PRMT2 – Protein arginine N-methyltransferase 2, Homo sapiens

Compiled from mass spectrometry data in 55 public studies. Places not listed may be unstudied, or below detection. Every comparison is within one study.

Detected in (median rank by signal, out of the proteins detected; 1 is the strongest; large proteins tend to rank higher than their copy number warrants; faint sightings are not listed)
- iPSC-derived neurons: #2400 of 8100 (3 studies, 1500 to 2400)
- differentiated neurons: #2000 of 3200 (1 study)
- iPSC-derived midbrain dopaminergic neurons: #3100 of 6800 (2 studies, 3000 to 3200)
- white matter: #2400 of 3600 (1 study)
- neutrophils: #2800 of 5000 (1 study)
- iPSC-derived dopaminergic neurons: #3900 of 8800 (1 study)
- retinal pigment epithelium: #3600 of 7100 (1 study)
- telencephalic organoids: #3300 of 5900 (1 study)
- iPSC-derived cortical neurons: #3000 of 4600 (1 study)
- CD4+CCR6+ T cells: #3100 of 5000 (1 study)
- blood neutrophils: #3200 of 5000 (1 study)
- differentiated neural progenitor cells: #3600 of 5900 (1 study)
- cerebral organoids: #4000 of 7200 (4 studies, 2900 to 5100)
- cortical organoids: #3600 of 5500 (2 studies, 3000 to 4200)
- neurons: #3800 of 5800 (1 study)
- induced neurons: #4600 of 7600 (3 studies, 4200 to 4700)
- pancreas: #4200 of 6400 (1 study)
- iPSC-derived neural cells: #4900 of 8300 (1 study)
- iPSC-derived astrocytes (Homo sapiens with JC polyomavirus): #4700 of 7600 (1 study)
- SH-SY5Y cells: #5200 of 8400 (1 study)
- medulloblastoma: #5200 of 8200 (1 study)
- iPSC-derived retinal pigment epithelium: #5000 of 7600 (1 study)
- medulloblastoma tumor: #5200 of 8300 (1 study)
- MEL202 R625G-DEG cells: #5100 of 7900 (1 study)
- iPSC-derived neuronal cells: #5000 of 7600 (1 study)
- mobilized peripheral blood CD34+ cells: #5600 of 8300 (1 study)
- prefrontal cortex: #5700 of 8500 (1 study)

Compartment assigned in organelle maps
- cytosol: iNeurons

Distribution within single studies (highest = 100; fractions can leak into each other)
- HCC1569 cells 100, HCC1187 cells 78, BT-549 cells 59, HCC70 cells 49, down to SK-BR-3 cells 36
- HCC1419 cells 100, MDA-MB-157 cells 90, BT-20 cells 80, HCC1143 cells 73, down to HCC38 cells 40
- CCRF-HSB-2 cells 100, NALM-16 cells 90, ALL-SIL cells 78, COG-LL-394h cells 75, down to RCH-ACV cells 29

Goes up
- gefitinib (48 h) vs untreated, both with control siRNA — human A431 epidermoid carcinoma cells — 1.3x (n=3)
- influenza A virus infection (18 h) vs mock — human A549 cells — 1.6x (n=3)
- adrenocortical tumour vs normal adrenal tissue — adrenal gland tissue from children — 1.5x (n=32)
- day 43 vs day 0 of differentiation — human cerebral organoids derived from stem cells — 1.8x (n=4)
- day 70 vs day 0 of differentiation — human cerebral organoids derived from stem cells — 2.2x (n=4)
- day 120 vs day 0 of differentiation — human cerebral organoids derived from stem cells — 2.1x (n=4)
- cortical organoids (IDMA medium) vs undifferentiated iPSCs — 10-week cortical organoids differentiated from human induced pluripotent stem cells vs human induced pluripotent stem cells (UCLiOO017-A-1 line) — quantified only in IDMA organoid (n=3)
- cortical organoids (BrainPhys medium) vs undifferentiated iPSCs — 10-week cortical organoids differentiated from human induced pluripotent stem cells vs human induced pluripotent stem cells (UCLiOO017-A-1 line) — quantified only in BrainPhys organoid (n=3)
- 14 days of differentiation (PBS) vs undifferentiated — human neural stem cells differentiated in culture for 14 days vs human neural stem cells in culture — 2.8x (n=3)
- 30 days of differentiation vs undifferentiated stem cells — human neocortex-derived neuroepithelial stem cell cultures — 2.9x (n=3)
- 60 days of differentiation vs undifferentiated stem cells — human neocortex-derived neuroepithelial stem cell cultures — 3.8x (n=3)
- 90 days of differentiation vs undifferentiated stem cells — human neocortex-derived neuroepithelial stem cell cultures — 3.1x (n=3)
- 120 days of differentiation vs undifferentiated stem cells — human neocortex-derived neuroepithelial stem cell cultures — 4.1x (n=2)
- embryoid body differentiation vs undifferentiated stem cells — embryoid bodies differentiated from human H9 embryonic stem cells vs human H9 embryonic stem cells — 1.7x (n=3)
- embryoid body differentiation vs undifferentiated stem cells — embryoid bodies differentiated from human HS980 embryonic stem cells vs human HS980 embryonic stem cells — 1.7x (n=3)
- gefitinib-resistant HCC827/GR vs parental HCC827 — human HCC827 lung adenocarcinoma cells — quantified only in GR resistant (n=3)
- MG132 (from 2 h after infection) vs no MG132, in vaccinia virus infection at 12 h — human HFFF-TERT fibroblasts — 1.5x (n=3)
- replicative senescent vs proliferative, both ATP-supplemented — NP-40-insoluble fraction of human IMR90 lung fibroblasts — 1.6x (n=4)
- serum starvation (0.01% FBS, 1 day) vs complete medium — proliferative early-passage human IMR90 lung fibroblasts — 6.1x (n=3)
- 8 uM Bortezomib (4 h) vs untreated, proliferative cells — human IMR90 lung fibroblasts — 1.6x (n=4)
- 8 uM Bortezomib (4 h) vs untreated, senescent cells — human IMR90 lung fibroblasts — 1.5x (n=4)
- 9 days of differentiation vs undifferentiated iPSCs — human iPSC-derived NGN2-induced glial-free excitatory neurons (igNeurons) differentiated from iPSCs — quantified only in Day 9 (n=3)
- day 40 neurons vs undifferentiated iPSCs — human iPSC-derived NGN2-induced glial-free excitatory neurons (igNeurons) differentiated from iPSCs — quantified only in Day 40 (n=3)
- day 7 of neuronal induction vs undifferentiated iPSCs — human iPSC-derived cells carrying doxycycline-inducible NGN2, cultured feeder-free — quantified only in Day 7 neurons (n=3)
- day 14 of neuronal induction vs undifferentiated iPSCs — human iPSC-derived cells carrying doxycycline-inducible NGN2, cultured feeder-free — quantified only in Day 14 neurons (n=3)
- palbociclib (7 days) vs DMSO, in serum-containing medium — human MDA-MB-231 breast cancer cells — 1.6x (n=2)
- palbociclib (7 days) vs DMSO, serum-free medium for the last 24 h — human MDA-MB-231 breast cancer cells — 1.5x (n=3)
- JWJ-01-306 (5 days) vs DMSO — human pancreatic ductal adenocarcinoma cells — 3.6x (n=3)

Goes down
- BRG1 knockout after 8 months vs early time point — human HCT116 colorectal cancer cells — 1.7x (n=2)
- DMAG-17 (3 days) vs untreated — proliferative early-passage human IMR90 lung fibroblasts — quantified only in untreated (n=3)
- iPSC 201B7 vs parental dermal fibroblasts — human induced pluripotent stem cells 201B7 vs human dermal fibroblasts HDF1388 in culture — quantified only in Fibroblasts (n=3)
- day 7 of neuronal differentiation vs undifferentiated iPSCs — human KOLF2.1J iPSCs differentiated into neurons in culture — 15x (n=5)
- day 10 of neuronal differentiation vs undifferentiated iPSCs — human KOLF2.1J iPSCs differentiated into neurons in culture — 13x (n=5)
- day 14 of neuronal differentiation vs undifferentiated iPSCs — human KOLF2.1J iPSCs differentiated into neurons in culture — 10x (n=5)
- day 21 of neuronal differentiation vs undifferentiated iPSCs — human KOLF2.1J iPSCs differentiated into neurons in culture — 19x (n=5)
- day 28 of neuronal differentiation vs undifferentiated iPSCs — human KOLF2.1J iPSCs differentiated into neurons in culture — 14x (n=5)
- 48 h after enzymatic dissociation vs undissociated monolayer — human induced pluripotent stem cell-derived retinal pigment epithelium monolayers — 1.4x (n=3)
- palbociclib alone (enlarged) vs palbociclib plus Torin1 for 6 days — human RPE1 cells arrested in G1 with palbociclib — 1.5x (n=3)
- enlarged cells vs contact-inhibited cells, both in palbociclib for 6 days — human RPE1 cells arrested in G1 with palbociclib — 1.7x (n=3)
- 10 µM TBBPS vs DMSO (8 days) — in vitro differentiated human SGBS adipocytes — 2.7x (n=4)

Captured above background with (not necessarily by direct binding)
- MCL1 pull-down vs control IgG, in control siRNA cells — immunoprecipitates from human U2OS cells — quantified only in MCL1 IP, control siRNA (n=3)

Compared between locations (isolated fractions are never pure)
- nucleus vs cytosol, resting cells — Homo sapiens CD4+ T cells — 2.2x lower (n=3)
- membrane/organelle fraction vs cytosol, resting cells — Homo sapiens CD4+ T cells — 1.9x lower (n=3)